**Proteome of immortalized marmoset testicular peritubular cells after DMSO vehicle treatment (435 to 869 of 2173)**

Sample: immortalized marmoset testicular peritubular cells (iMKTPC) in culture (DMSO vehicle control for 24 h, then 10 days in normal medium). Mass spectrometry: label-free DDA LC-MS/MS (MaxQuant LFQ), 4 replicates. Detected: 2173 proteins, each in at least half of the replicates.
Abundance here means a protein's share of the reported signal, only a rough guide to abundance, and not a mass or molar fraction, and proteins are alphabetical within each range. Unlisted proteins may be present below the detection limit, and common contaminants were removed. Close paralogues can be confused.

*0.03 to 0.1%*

| gene name | protein id | name |
| --- | --- | --- |
| AP2A1 | A0A5F4W0D0 | AP-2 complex subunit alpha |
| APOB | F7HVJ1 | Vitellogenin domain-containing protein |
| APP | U3DDZ5 | Amyloid-beta A4 protein |
| CAST | F7GLR8 | Calpain inhibitor |
| COPB1 | F7GQX5 | Coatomer subunit beta |
| COX4I1 | A0A2R8MBJ1 | Cytochrome c oxidase subunit 4 |
| CSRP1 | F6QGW2 | Cysteine and glycine-rich protein 1 isoform 1 |
| DARS1 | F6ZUR7 | Aspartate--tRNA ligase, cytoplasmic |
| DDB1 | F7GX55 | DNA damage-binding protein 1 |
| LRPAP1 | F7HDV6 | Alpha-2-macroglobulin receptor-associated protein |
| LRRC59 | A0A2R8MXV9 | Leucine-rich repeat-containing protein 59 |
| NAGK | F7G3B6 | GlcNAc kinase |
| NPFFR1 | F6RT10 | Inorganic diphosphatase |
| PARK7 | F7H340 | Maillard deglycase |
| PCBP2 | F7I1G3 | Poly(rC) binding protein 2 |
| PDIA5 | F7IT70 | Protein disulfide isomerase family A member 5 |
| PPP1R12A | U3D7H7 | Protein phosphatase 1 regulatory subunit |
| PSAT1 | F7GWH4 | Phosphoserine aminotransferase |
| PSMC6 | F6WM23 | AAA domain-containing protein |
| PTGIS | H9KVL7 | Prostacyclin synthase |
| RPL24 | A0A2R8N6F8 | TRASH domain-containing protein |
| RPL30 | F6WQV8 | 60S ribosomal protein L30 |
| RPS17 | A0A2R8M3X7 | Uncharacterized protein |
| SARS | U3DNS0 | Seryl-tRNA synthetase |
| SLC3A2 | F7IMN0 | Solute carrier family 3 member 2 |
| SNX2 | F7IH18 | Sorting nexin-2 |
| UGP2 | U3BG80 | UTP--glucose-1-phosphate uridylyltransferase |
| UQCRB | F7HQH0 | Cytochrome b-c1 complex subunit 7 |
| VARS1 | F6V924 | Valyl-tRNA synthetase |

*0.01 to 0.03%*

| gene | protein id | description |
| --- | --- | --- |
| A0A2R8M8C4 | A0A2R8M8C4 | Proteasome activator complex subunit 2 |
| A0A2R8MC53 | A0A2R8MC53 | 60S ribosomal protein L21 |
| A0A2R8MUS1 | A0A2R8MUS1 | Elongin-C |
| A0A2R8MXC4 | A0A2R8MXC4 | RRM domain-containing protein |
| A0A2R8N432 | A0A2R8N432 | 60S ribosomal protein L7a |
| A0A2R8PMU7 | A0A2R8PMU7 | Tight junction protein 2 |
| A0A5F4VX49 | A0A5F4VX49 | Annexin |
| A0A5F4W3Y8 | A0A5F4W3Y8 | Profilin |
| A0A5F4W7N0 | A0A5F4W7N0 | 60S ribosomal protein L7a |
| ACAT1 | F7H0W5 | Acetyl-CoA acetyltransferase 1 |
| ACSL1 | F7IHU1 | Acyl-CoA synthetase long chain family member 1 |
| ADAM9 | F7AQE6 | ADAM metallopeptidase domain 9 |
| ADH5 | F6W0P4 | S-(hydroxymethyl)glutathione dehydrogenase |
| ADSL | A0A2R8M7G5 | Adenylosuccinate lyase |
| AGA | F6UPP8 | Uncharacterized protein |
| AK3 | U3BDI8 | GTP:AMP phosphotransferase AK3, mitochondrial |
| ALCAM | F7IHP5 | Activated leukocyte cell adhesion molecule |
| ALDH18A1 | F7HR79 | Delta-1-pyrroline-5-carboxylate synthase |
| ALDH1L2 | F7H088 | 10-formyltetrahydrofolate dehydrogenase |
| ALDH4A1 | F7AGU5 | Multifunctional fusion protein |
| ALDOC | F7I8Q1 | Fructose-bisphosphate aldolase |
| ANP32A | F7C9V4 | Acidic leucine-rich nuclear phosphoprotein 32 family member A |
| AP2M1 | F7F7R2 | AP-2 complex subunit mu |
| AP3B1 | F7I6M2 | AP-3 complex subunit beta |
| APEH | A0A5K1TXB6 | Acyl-peptide hydrolase |
| APEX1 | F7HKI5 | DNA-(apurinic or apyrimidinic site) endonuclease |
| APLP2 | F7HW62 | Uncharacterized protein |
| ARL6IP5 | F7G0P2 | PRA1 family protein |
| ARL8A | F7I8B1 | ADP-ribosylation factor-like protein 8A isoform 1 |
| ARPC1A | U3FEQ0 | Actin-related protein 2/3 complex subunit |
| ARPC5 | A0A2R8MXU6 | Actin-related protein 2/3 complex subunit 5 |
| ATOX1 | F7A4N0 | Copper transport protein ATOX1 |
| ATP1B1 | F6THS7 | Sodium/potassium-transporting ATPase subunit beta |
| ATP5D | U3ASV7 | ATP synthase F1 subunit delta |
| ATP5H | U3ECF9 | ATP synthase subunit d, mitochondrial |
| ATP5PB | F7GCT3 | ATP synthase F(0) complex subunit B1, mitochondrial |
| ATP6V1A | U3ASL6 | H(+)-transporting two-sector ATPase |
| ATP6V1B2 | A0A2R8MBE4 | Vacuolar proton pump subunit B |
| B2M | P63061 | Beta-2-microglobulin |
| BLVRB | U3CGE9 | Flavin reductase (NADPH) |
| BZW1 | F6UL50 | Basic leucine zipper and W2 domains 1 |
| CACYBP | U3B8Y1 | Calcyclin-binding protein |
| CAD | A0A2R8MRJ0 | Aspartate carbamoyltransferase |
| CAPRIN1 | U3DCM5 | Caprin-1 isoform 1 |
| CAPZA1 | F6QUE9 | F-actin-capping protein subunit alpha |
| CAT | Q2I6W4 | Catalase |
| CCN1 | F7I1R4 | Cellular communication network factor 1 |
| CD9 | U3DYG7 | Uncharacterized protein |
| CDC37 | F7GXW9 | Hsp90 chaperone protein kinase-targeting subunit |
| CDV3 | U3B7B9 | Protein CDV3 homolog isoform b |
| CFL2 | F7DMB4 | Cofilin 2 |
| CGNL1 | A0A2R8MBZ9 | Cingulin like 1 |
| CHMP4B | U3EW49 | Charged multivesicular body protein 4B |
| CLTB | F7ID77 | Clathrin light chain |
| CMPK1 | U3DRU9 | UMP-CMP kinase |
| CNPY2 | F7H125 | Protein canopy homolog 2 isoform 1 |
| COL14A1 | F7CQB7 | Collagen type XIV alpha 1 chain |
| COMT | F7IG88 | Catechol O-methyltransferase |
| CORO2B | U3DR09 | Coronin |
| COX2 | E1CJB2 | Cytochrome c oxidase subunit 2 |
| COX5B | F7IRX3 | Cytochrome c oxidase polypeptide Vb |
| CPNE3 | F7FA36 | Uncharacterized protein |
| CSDE1 | A0A2R8MS41 | Uncharacterized protein |
| CSPG4 | A0A2R8MDT0 | Uncharacterized protein |
| CTNNB1 | F6SAX7 | Catenin beta 1 |
| CTNND1 | U3BRD5 | Catenin delta 1 |
| CTPS2 | A0A5F4WHC4 | CTP synthase |
| CYB5R1 | F7I687 | NADH-cytochrome b5 reductase |
| CYC1 | F7HJT0 | Cytochrome c1 |
| CYGB | U3CP12 | Cytoglobin |
| DBN1 | F7EHJ6 | Drebrin 1 |
| DBNL | F7I230 | Uncharacterized protein |
| DCN | F7FQC2 | Decorin |
| DCTN2 | U3EBE7 | Dynactin subunit 2 isoform 2 |
| DCTN3 | A0A2R8M6H0 | Uncharacterized protein |
| DDX1 | F7BI84 | ATP-dependent RNA helicase DDX1 |
| DDX5 | U3CNG4 | DEAD box protein 5 |
| DHRS1 | F7FPE6 | Dehydrogenase/reductase SDR family member 1 |
| DLD | F7I3R3 | Dihydrolipoyl dehydrogenase |
| DLST | U3FHE9 | Dihydrolipoyllysine-residue succinyltransferase component of 2-oxoglutarate dehydrogenase complex, mitochondrial |
| DNM1L | F6SIE1 | Dynamin-1-like protein |
| DNM2 | F7GCH1 | Dynamin GTPase |
| DPP3 | F7IIS0 | Dipeptidyl peptidase 3 |
| DYNC1I2 | F6X617 | WD_REPEATS_REGION domain-containing protein |
| DYNLL2 | U3FJG8 | Dynein light chain |
| EEF1B2 | F7GY27 | Elongation factor 1-beta |
| EFEMP1 | F7HR98 | EGF containing fibulin extracellular matrix protein 1 |
| EFHD2 | A0A5F4WD55 | EF-hand domain family member D2 |
| EHD4 | U3EPQ1 | EH domain containing 4 |
| EIF2S1 | F7ANJ2 | Eukaryotic translation initiation factor 2 subunit 1 |
| EIF2S3 | F7I5N8 | Protein-synthesizing GTPase |
| EIF3E | U3EDT3 | Eukaryotic translation initiation factor 3 subunit E |
| EIF3I | F6QB54 | Eukaryotic translation initiation factor 3 subunit I |
| EIF3L | U3FPU4 | Eukaryotic translation initiation factor 3 subunit L |
| EIF4A3 | U3CBY4 | RNA helicase |
| EIF4B | A0A2R8MDG2 | Eukaryotic translation initiation factor 4B |
| EIF4E | A0A2R8MEU2 | Eukaryotic translation initiation factor 4E |
| EIF4G2 | F7C7R7 | Uncharacterized protein |
| EIF5 | F7ICJ0 | Eukaryotic translation initiation factor 5 |
| EIF5A | U3BG23 | Eukaryotic translation initiation factor 5A-1 isoform A |
| ELAVL1 | U3FTW1 | ELAV-like protein |
| ENAH | F7IKR2 | ENAH actin regulator |
| EPB41L3 | F7HVL4 | Erythrocyte membrane protein band 4.1 like 3 |
| ERGIC1 | U3DSA8 | Endoplasmic reticulum-Golgi intermediate compartment protein 1 |
| ERH | F7E9A4 | Enhancer of rudimentary homolog |
| ERLIN2 | F7I0Y3 | ER lipid raft associated 2 |
| ERMP1 | U3DYC6 | Endoplasmic reticulum metallopeptidase 1 |
| ERO1L | U3EXB9 | ERO1-like protein alpha |
| ERP29 | F7C9F2 | Endoplasmic reticulum resident protein 29 |
| ESYT1 | F6RL52 | Extended synaptotagmin-1 isoform 2 |
| ETF1 | U3FM72 | Eukaryotic peptide chain release factor subunit 1 |
| ETFA | F7EF24 | Electron transfer flavoprotein subunit alpha |
| ETFB | F7ISD8 | Electron transfer flavoprotein subunit beta |
| F6Q862 | F6Q862 | small monomeric GTPase |
| F6XCY6 | F6XCY6 | Uncharacterized protein |
| F7BF24 | F7BF24 | Serine/arginine-rich splicing factor 1 |
| F7H4W0 | F7H4W0 | VWFA domain-containing protein |
| F7HDS0 | F7HDS0 | RuvB-like helicase |
| F7I4U8 | F7I4U8 | 40S ribosomal protein S24 |
| F7I898 | F7I898 | WH1 domain-containing protein |
| FAM114A1 | F6XUE0 | Family with sequence similarity 114 member A1 |
| FAM120A | U3BAQ1 | Constitutive coactivator of PPAR-gamma-like protein 1 |
| FAM129B | U3CBV4 | Niban-like protein 1 isoform 1 |
| FAU | F6YN55 | 40S ribosomal protein S30 |
| FBN1 | A0A5K1UZS0 | Uncharacterized protein |
| FHL2 | F7HPF3 | Uncharacterized protein |
| FKBP3 | U3DUA0 | Peptidylprolyl isomerase |
| FKBP5 | U3D5N6 | Peptidylprolyl isomerase |
| FLII | F6X3E6 | Uncharacterized protein |
| FTH1 | A0A2R8P242 | Ferritin |
| FUBP1 | A0A5F4VU40 | Uncharacterized protein |
| FUS | F7HVQ2 | FUS RNA binding protein |
| G3BP1 | F7AMV9 | G3BP stress granule assembly factor 1 |
| G6PD | A0A2R8MZ97 | Uncharacterized protein |
| GBA | A0A5F4WLQ3 | Glucosylceramidase |
| GCN1 | F7B718 | TOG domain-containing protein |
| GDI1 | A0A2R8N3I0 | Rab GDP dissociation inhibitor |
| GJA1 | A0A5F4W909 | Gap junction protein |
| GLG1 | F7HXF0 | Golgi apparatus protein 1 |
| GLOD4 | U3ATV7 | Glyoxalase domain-containing protein 4 |
| GLRX3 | F7IL22 | Uncharacterized protein |
| GLT25D1 | U3BBS0 | Collagen beta(1-O)galactosyltransferase 1 |
| GNAQ | F7IC22 | G protein subunit alpha q |
| GNB2 | F7GNL2 | G protein subunit beta 2 |
| GNS | F7ENU7 | N-acetylglucosamine-6-sulfatase |
| GOT1 | F7HWA1 | Aspartate aminotransferase |
| GPD2 | A0A2R8MSJ7 | Glycerol-3-phosphate dehydrogenase |
| GPX8 | F7ISV1 | Glutathione peroxidase |
| GSPT1 | A0A2R8MPS4 | G1 to S phase transition 1 |
| GSR | A2TIL1 | Glutathione reductase, mitochondrial |
| HADH | F7I7T8 | Hydroxyacyl-CoA dehydrogenase |
| HARS1 | F6RT00 | Histidine--tRNA ligase, cytoplasmic |
| HDGF | F6TLF0 | PWWP domain-containing protein |
| HINT1 | A0A2R8MME4 | HIT domain-containing protein |
| HNRNPA0 | F7IQD3 | Heterogeneous nuclear ribonucleoprotein A0 |
| HNRNPAB | U3DAK5 | Heterogeneous nuclear ribonucleoprotein A/B isoform a |
| HNRNPDL | F6UJD1 | Uncharacterized protein |
| HNRNPF | F7EMN4 | Heterogeneous nuclear ribonucleoprotein F |
| HNRNPUL2 | F7I3L9 | Heterogeneous nuclear ribonucleoprotein U-like protein 2 |
| HSD17B12 | F7DYP3 | Estradiol 17-beta-dehydrogenase 12 |
| HSPA2 | U3BYK3 | Heat shock-related 70 kDa protein 2 |
| HSPB6 | A0A2R8MIH8 | Heat shock protein family B (small) member 6 |
| IARS1 | F7HK61 | Isoleucyl-tRNA synthetase |
| IDH1 | U3FEL9 | Isocitrate dehydrogenase |
| IDH3A | U3E4Q8 | Isocitrate dehydrogenase |
| ILF2 | F6SK38 | Interleukin enhancer-binding factor 2 isoform 1 |
| ILK | F7DKL4 | 59 kDa serine/threonine-protein kinase |
| IMMT | F7FAF8 | MICOS complex subunit MIC60 |
| IMPA1 | F6SDQ5 | Inositol-1-monophosphatase |
| IPO7 | F6U6I3 | Importin N-terminal domain-containing protein |
| IST1 | F7HET2 | IST1 homolog |
| ITGA5 | A0A5F4WEQ1 | Integrin subunit alpha 5 |
| ITGAV | F7IJZ6 | Integrin subunit alpha V |
| JAM2 | F7AZZ1 | Ig-like domain-containing protein |
| KANK2 | F7I179 | KN motif and ankyrin repeat domains 2 |
| KARS1 | F7I4U3 | Lysine--tRNA ligase |
| KHDRBS1 | U3DMI6 | KH domain-containing, RNA-binding, signal transduction-associated protein 1 isoform 1 |
| KHSRP | F7A6N6 | KH-type splicing regulatory protein |
| KLC1 | F7I7Z2 | Kinesin light chain |
| KRT75 | F6U357 | IF rod domain-containing protein |
| LAMP2 | U3DL73 | Lysosome-associated membrane glycoprotein 2 isoform B |
| LARS1 | F7DT63 | Leucyl-tRNA synthetase |
| LIMA1 | A0A2R8M3Y7 | LIM domain and actin binding 1 |
| LIMS1 | U3FEQ3 | LIM and senescent cell antigen-like-containing domain protein |
| LMAN1 | F7ED66 | Lectin, mannose binding 1 |
| LMAN2 | F6PM88 | Vesicular integral-membrane protein VIP36 |
| LMOD1 | A0A5F4VZX4 | Leiomodin 1 |
| LOC100387657 | F7GLL2 | Eukaryotic translation initiation factor 3 subunit C |
| LOC100389097 | F7ALK9 | Cytochrome b-c1 complex subunit 2, mitochondrial |
| LOC100392617 | A0A5F4W7D4 | Cytochrome b5 heme-binding domain-containing protein |
| LOC100395717 | A0A2R8M4D1 | SET nuclear proto-onco |
| LOC100401281 | F7A3K0 | Cytochrome c oxidase polypeptide Va |
| LOC100405150 | A0A5F4W2C9 | GB1/RHD3-type G domain-containing protein |
| LOC100406244 | F7ELW1 | GB1/RHD3-type G domain-containing protein |
| LOC100407094 | F7IC50 | Glutathione S-transferase |
| LRPPRC | U3FDU7 | Leucine rich pentatricopeptide repeat containing |
| MANF | F7AC27 | Mesencephalic astrocyte derived neurotrophic factor |
| MAP1A | F7HYN0 | Microtubule associated protein 1A |
| MAP2 | A0A2R8P7U8 | Microtubule-associated protein |
| MAPK3 | A0A2R8MEW2 | Mitogen-activated protein kinase |
| MARS1 | A0A5F4W0J6 | Methionine--tRNA ligase, cytoplasmic |
| MATR3 | F7FHK3 | Matrin-3 isoform a |
| ME2 | A0A2R8MDR1 | Malic enzyme |
| MIF | H9KWP1 | Uncharacterized protein |
| MLEC | F7IL56 | Malectin |
| MMP14 | F7DC60 | Matrix metalloproteinase-14 |
| MRC2 | F6T959 | Mannose receptor C type 2 |
| MRPL12 | F7HX78 | 39S ribosomal protein L12, mitochondrial |
| MTAP | A0A2R8NBL7 | S-methyl-5-thioadenosine phosphorylase |
| MTCH2 | F6VE72 | Mitochondrial carrier homolog 2 |
| MTDH | A0A2R8M918 | Metadherin |
| MXRA7 | A0A2R8P5U0 | Uncharacterized protein |
| MYDGF | A0A2R8M4M8 | Uncharacterized protein |
| MYH10 | F7I9C3 | Uncharacterized protein |
| MYL1 | F7GAR2 | Myosin light chain 1 |
| MYL9 | F7IBQ4 | Myosin regulatory light polypeptide 9 isoform a |
| MYLK | F7HQU3 | Myosin light chain kinase, smooth muscle |
| NACA | F6WYB8 | Nascent polypeptide-associated complex subunit alpha isoform b |
| NAP1L4 | F6S917 | Uncharacterized protein |
| NAPA | U3CX42 | Alpha-soluble NSF attachment protein |
| NARS | U3CHN7 | Asparagine--tRNA ligase |
| NDUFS1 | A0A5F4VS03 | Complex I-75kD |
| NDUFV1 | U3BG69 | NADH dehydrogenase [ubiquinone] flavoprotein 1, mitochondrial |
| NEXN | U3BEP4 | Nexilin F-actin binding protein |
| NIT2 | U3EDE1 | CN hydrolase domain-containing protein |
| NNT | F7HV59 | Proton-translocating NAD(P)(+) transhydrogenase |
| NPC2 | F7HX33 | Epididymal secretory protein E1 |
| NPLOC4 | F7IBG3 | MPN domain-containing protein |
| NUCB1 | F7FNS6 | Nucleobindin-1 |
| NUTF2 | F7IRG6 | Nuclear transport factor 2 |
| OAT | U3FT89 | Ornithine--oxo-acid aminotransferase |
| OGDH | F6XLN9 | Oxoglutarate dehydrogenase |
| OLA1 | F7IBM8 | Obg-like ATPase 1 |
| OTUB1 | F6QLX1 | Ubiquitin thioesterase |
| P4HA2 | U3E1Z7 | Procollagen-proline 4-dioxygenase |
| PABPC4 | U3CSD6 | Polyadenylate-binding protein |
| PAFAH1B1 | F7I3S2 | Platelet-activating factor acetylhydrolase IB subunit alpha |
| PAICS | U3EPB2 | AIR carboxylase |
| PAK2 | F7ASR5 | Non-specific serine/threonine protein kinase |
| PALM2AKAP2 | F7IH24 | AKAP2_C domain-containing protein |
| PAM | F7IJJ8 | Uncharacterized protein |
| PAPSS2 | F7F7V0 | 3-phosphoadenosine-5-phosphosulfate synthase |
| PARP3 | F7I8K6 | Poly [ADP-ribose] polymerase |
| PARVA | A0A2R8MVK7 | Uncharacterized protein |
| PAWR | U3BB47 | PRKC apoptosis WT1 regulator protein |
| PCK2 | F7CT55 | Phosphoenolpyruvate carboxykinase (GTP) |
| PCNP | F6U7V3 | PEST proteolytic signal-containing nuclear protein |
| PCYOX1 | U3EDH1 | Prenylcysteine oxidase 1 |
| PDHA1 | F6X569 | Pyruvate dehydrogenase E1 subunit alpha 1 |
| PDHB | A0A2R8MB70 | Pyruvate dehydrogenase E1 component subunit beta |
| PDLIM4 | B0KWQ6 | PDZ and LIM domain 4 |
| PEA15 | A0A2R8MYY7 | 15 kDa phosphoprotein enriched in astrocytes |
| PEPD | A0A2R8ME09 | AMP_N domain-containing protein |
| PGLS | F6ZGY9 | 6-phosphogluconolactonase |
| PGM1 | F7FPL5 | Phosphoglucomutase-1 isoform 1 |
| PGM3 | A0A5F4VXQ7 | Phosphoacetylglucosamine mutase |
| PHB2 | A0A2R8M8A7 | Prohibitin |
| PHLDB1 | A0A5F4WMW9 | PH domain-containing protein |
| PICALM | F7IBR4 | ENTH domain-containing protein |
| PITRM1 | F7BVQ5 | Pitrilysin metalloproteinase 1 |
| PLBD2 | F7I3N3 | Phospholipase B-like |
| PLD3 | U3CZ52 | Phospholipase D family member 3 |
| PLOD1 | F6QJZ8 | Procollagen-lysine 5-dioxygenase |
| PLOD2 | F7I943 | Procollagen-lysine 5-dioxygenase |
| PLP2 | F6WQM2 | MARVEL domain-containing protein |
| PNP | F7IC61 | Purine nucleoside phosphorylase |
| PPID | F7IL08 | Peptidyl-prolyl cis-trans isomerase D |
| PPP1R7 | F7DMX3 | Protein phosphatase 1 regulatory subunit 22 |
| PPP2R2A | A0A2R8MTA2 | Serine/threonine-protein phosphatase 2A 55 kDa regulatory subunit B |
| PRDX3 | F7D6R2 | Thioredoxin domain-containing protein |
| PRDX4 | F7DMZ6 | Peroxiredoxin-4 |
| PRKAR1A | F7H8N1 | Protein kinase cAMP-dependent type I regulatory subunit alpha |
| PRKAR2A | F7IC21 | Uncharacterized protein |
| PRMT1 | U3FQB7 | Protein arginine N-methyltransferase 1 isoform 3 |
| PSMA3 | F7IS34 | Proteasome subunit alpha type |
| PSMA4 | U3EX30 | Proteasome subunit alpha type |
| PSMA5 | F7C3R5 | Proteasome subunit alpha type |
| PSMB2 | U3BW63 | Proteasome subunit beta |
| PSMB4 | B0KWC6 | Proteasome subunit beta |
| PSMB5 | U3F2Q1 | Proteasome subunit beta |
| PSMB6 | F6ZUS5 | Proteasome subunit beta |
| PSMC1 | F7DZ95 | 26S protease regulatory subunit 4 |
| PSMC3 | A0A2R8NBC8 | AAA domain-containing protein |
| PSMC4 | U3CPR7 | 26S proteasome AAA-ATPase subunit RPT3 |
| PSMC5 | F7E548 | 26S protease regulatory subunit 8 isoform 1 |
| PSMD1 | F6PMK9 | 26S proteasome non-ATPase regulatory subunit 1 |
| PSMD12 | F6Y6C2 | 26S proteasome non-ATPase regulatory subunit 12 isoform 1 |
| PSMD3 | U3FLZ2 | 26S proteasome non-ATPase regulatory subunit 3 |
| PSMD6 | F7GY87 | 26S proteasome non-ATPase regulatory subunit 6 |
| PSMD9 | F7HWG2 | 26S proteasome non-ATPase regulatory subunit 9 |
| PTTG1IP | A0A2R8MB69 | Uncharacterized protein |
| PXN | U3DPY9 | Paxillin |
| PYCR1 | F6RV45 | Pyrroline-5-carboxylate reductase |
| PYGB | A0A2R8PHY7 | Alpha-1,4 glucan phosphorylase |
| QARS | U3EE66 | Glutaminyl-tRNA synthetase |
| RAB10 | F7GPY7 | Ras-related protein Rab-10 |
| RAB2A | F7HW12 | RAB2A, member RAS oncogene family |
| RAI14 | F7ISE0 | Retinoic acid induced 14 |
| RALA | F7IEB0 | Small monomeric GTPase |
| RANGAP1 | U3EXY0 | Ran GTPase-activating protein 1 |
| RARS1 | F6WS67 | Arginine--tRNA ligase, cytoplasmic |
| RB1 | A0A5F4W2L0 | Integral membrane protein 2 |
| RBBP7 | A0A2R8N0V5 | WD_REPEATS_REGION domain-containing protein |
| REXO2 | A0A2R8M3H2 | RNA exonuclease 2 |
| ROCK2 | F7INQ2 | Rho-associated protein kinase |
| RPL13A | F7EY23 | 60S ribosomal protein L13a |
| RPL14 | F6PLX7 | 60S ribosomal protein L14 |
| RPL18A | A0A5F4WIS8 | 60S ribosomal protein L18a |
| RPL19 | F7EZL4 | Ribosomal protein L19 |
| RPL34 | F7HLG2 | 60S ribosomal protein L34 |
| RPL35A | F7HS69 | 60S ribosomal protein L35a |
| RPL38 | A0A5F4W0P3 | 60S ribosomal protein L38 |
| RPL9 | F6Z0T6 | 60S ribosomal protein L9 |
| RPN2 | F7IJ89 | Dolichyl-diphosphooligosaccharide--protein glycosyltransferase subunit 2 |
| RPS10 | A0A2R8N9P5 | S10_plectin domain-containing protein |
| RPS23 | F7H6F1 | 40S ribosomal protein S23 |
| RPS26 | A0A2R8MZE0 | 40S ribosomal protein S26 |
| RPS28 | F6WXM1 | 40S ribosomal protein S28 |
| RPS5 | F7H867 | Ribosomal_S7 domain-containing protein |
| RSU1 | F6VP98 | Uncharacterized protein |
| RUVBL1 | F7GWQ2 | RuvB-like helicase |
| S100A10 | F7FGI3 | Calpactin I light chain |
| SAR1A | F6WCH0 | GTP-binding protein SAR1a |
| SBDS | F6QRM2 | Ribosome maturation protein SBDS |
| SCARB2 | F7HZN6 | Lysosome membrane protein 2 isoform 1 |
| SCP2 | U3ATI5 | Acetyl-CoA C-myristoyltransferase |
| SDHA | A0A2R8N191 | Succinate dehydrogenase [ubiquinone] flavoprotein subunit, mitochondrial |
| SEC13 | U3DHY9 | GATOR complex protein SEC13 |
| SEC22B | F6UXM5 | Vesicle-trafficking protein SEC22b |
| SEC23A | F6VTP4 | Protein transport protein SEC23 |
| SEC61A1 | F7F6Y9 | Protein transport protein Sec61 subunit alpha isoform 1 |
| SEPTIN8 | B0KWP7 | Septin-8 |
| SERBP1 | F7EEX7 | HABP4_PAI-RBP1 domain-containing protein |
| SERPINB1 | A0A2R8P3W5 | Serpin family B member 1 |
| SERPINE2 | F7I615 | Serpin family E member 2 |
| SF3B3 | F7F1S5 | Uncharacterized protein |
| SH3GL1 | U3FPK7 | Endophilin-A2 isoform 1 |
| SLC25A24 | F7GG17 | Solute carrier family 25 member 24 |
| SLC25A5 | U3F849 | ADP/ATP translocase |
| SNRPB | U3E7P5 | Small nuclear ribonucleoprotein-associated protein |
| SNRPD2 | U3E603 | Small nuclear ribonucleoprotein Sm D2 |
| SNRPD3 | F7HY39 | Small nuclear ribonucleoprotein Sm D3 |
| SNX1 | F7I414 | Sorting nexin-1 |
| SNX6 | A0A2R8MIN6 | Sorting nexin |
| SOD2 | Q8HXP0 | Superoxide dismutase [Mn], mitochondrial |
| SPAG9 | F7FIQ3 | Uncharacterized protein |
| SPG20 | U3E9P5 | Spartin |
| SRI | A0A2R8N1I5 | Uncharacterized protein |
| SRM | U3DXN3 | Spermidine synthase |
| SRPRB | A0A2R8PDK3 | Signal recognition particle receptor subunit beta |
| SRRM2 | A0A5F4WBZ1 | Serine/arginine repetitive matrix 2 |
| SRSF2 | F7IJZ7 | Serine/arginine-rich splicing factor 2 |
| SSB | F7H2Y7 | Lupus La protein |
| SSR1 | A0A2R8MDE8 | Signal sequence receptor subunit alpha |
| STMN1 | U3DF36 | Stathmin |
| STRAP | F7HY08 | Serine-threonine kinase receptor-associated protein |
| STT3A | F7DU72 | Dolichyl-diphosphooligosaccharide--protein glycotransferase |
| STXBP6 | U3BGD1 | Syntaxin-binding protein 6 |
| SUCLA2 | F7FKX9 | Succinate--CoA ligase |
| SUCLG1 | U3BBP8 | Succinate--CoA ligase |
| SUCLG2 | U3EK93 | Succinate--CoA ligase |
| SUGT1 | F7HBD7 | Uncharacterized protein |
| SUN2 | A0A5F4VW23 | Sad1 and UNC84 domain containing 2 |
| SVIL | F7H8P9 | Supervillin |
| SWAP70 | F7GJL9 | Switch-associated protein 70 |
| TARDBP | F7CL81 | TAR DNA-binding protein 43 |
| TCEB2 | F6V5Y2 | Transcription elongation factor B polypeptide 2 isoform a |
| THBS2 | A0A2R8MRE4 | Thrombospondin 2 |
| TIMP1 | F7IG45 | Metalloproteinase inhibitor 1 |
| TMED10 | U3ED30 | Transmembrane emp24 domain-containing protein 10 |
| TMED9 | A0A2R8M2U2 | GOLD domain-containing protein |
| TMOD3 | A0A5F4W517 | Uncharacterized protein |
| TMPO | F6YNR4 | Thymopoietin isoform beta |
| TNKS1BP1 | F6YM25 | 182 kDa tankyrase-1-binding protein |
| TNS1 | A0A2R8PCH2 | Uncharacterized protein |
| TPP2 | F7BZ13 | Tripeptidyl-peptidase 2 |
| TRIM25 | F7BXL4 | RING-type E3 ubiquitin transferase TRIM5 |
| TRIM28 | F7G1E2 | RING-type E3 ubiquitin transferase |
| TRIOBP | F7HTB2 | TRIO and F-actin binding protein |
| TTLL12 | F7GI97 | Tubulin tyrosine ligase like 12 |
| TUBB2A | F7FQW6 | Tubulin beta chain |
| TUBB6 | F7BBZ7 | Tubulin beta chain |
| TWF1 | U3BB00 | Twinfilin actin binding protein 1 |
| TXNDC12 | A0A2R8PL46 | Thioredoxin domain-containing protein 12 |
| TXNDC17 | F7GR41 | Thioredoxin domain-containing protein 17 |
| TXNL1 | A0A2R8MTE9 | PITH domain-containing protein |
| TXNRD1 | F7FV00 | Thioredoxin-disulfide reductase |
| UBE2L3 | A0A2R8M7I3 | UBC core domain-containing protein |
| UBE2V1 | A0A2R8P8V0 | Ubiquitin-conjugating enzyme E2 variant 1 isoform d |
| UBR4 | F6Z150 | UBR-type domain-containing protein |
| UPF1 | F7HDF7 | Uncharacterized protein |
| UQCRC1 | A0A2R8MIH3 | Cytochrome b-c1 complex subunit 1, mitochondrial |
| USP14 | U3DHC9 | Ubiquitin carboxyl-terminal hydrolase |
| USP5 | U3BCY0 | Ubiquitin carboxyl-terminal hydrolase |
| USP9X | U3F1D6 | Ubiquitinyl hydrolase 1 |
| UTRN | F7GRY9 | Utrophin |
| VAC14 | U3C3X3 | Protein VAC14 homolog |
| VAPA | U3FHI1 | Vesicle-associated membrane protein-associated protein A isoform 2 |
| VAPB | U3EVL0 | VAMP associated protein B and C |
| VDAC3 | F7GY08 | Voltage-dependent anion-selective channel protein 3 |
| VPS26A | F7GXC2 | Vacuolar protein sorting-associated protein 26A isoform 1 |
| VPS29 | F6UAL0 | Vacuolar protein sorting-associated protein 29 |
| XPO1 | F7A6J3 | Exportin-1 |
| XRCC5 | F7HTR0 | X-ray repair cross complementing 5 |
| YWHAG | F7DNK1 | 14-3-3 protein gamma |
| YWHAH | A0A2R8M4A9 | Tyrosine 3-monooxygenase/tryptophan 5-monooxygenase activation protein eta |